# Prkg1 (cGMP-dependent protein kinase), Rattus norvegicus

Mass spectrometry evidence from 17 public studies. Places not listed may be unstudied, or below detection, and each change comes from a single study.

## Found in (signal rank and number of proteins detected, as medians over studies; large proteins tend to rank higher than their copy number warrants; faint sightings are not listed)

  cerebellar white matter	no. 700 of 4900 (1 study)
  spinal cord	no. 840 of 6900 (2 studies, 630 to 1100)
  cerebellum molecular layer	no. 1400 of 5100 (1 study)
  lung	no. 2000 of 7600 (2 studies, 1900 to 2000)
  heart left ventricle	no. 1800 of 3300 (1 study)
  right ventricle	no. 2500 of 5300 (1 study)
  heart	no. 2400 of 4600 (3 studies, 2200 to 2600)
  bone marrow mesenchymal stromal cells	no. 3000 of 7300 (1 study)
  right atrium	no. 2700 of 5700 (1 study)
  cardiomyocytes	no. 2600 of 5500 (1 study)
  trigeminal ganglion	no. 2500 of 4800 (1 study)
  left atrium	no. 2800 of 5600 (1 study)
  left ventricle	no. 2800 of 5400 (1 study)
  frontal cortex	no. 3200 of 6700 (1 study)
  hippocampus	no. 3900 of 5600 (1 study)
  neurointermediate lobe of pituitary	no. 5300 of 7800 (1 study)

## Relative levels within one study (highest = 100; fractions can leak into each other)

  lung 100, kidney 27, testis 10

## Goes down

  angiotumoroids of primary rat breast tumor cells co-cultured with adipose-derived microvascular fragments in low-attachment culture vs spheroids of rat adipose-derived microvascular fragments grown in low-attachment culture; angiotumoroid (tumor cells plus microvascular fragments) vs microvascular fragment spheroid: quantified only in MVF spheroid (n=4)

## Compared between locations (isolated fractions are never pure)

  Rattus norvegicus; lung vs kidney: 3.4x higher (n=4)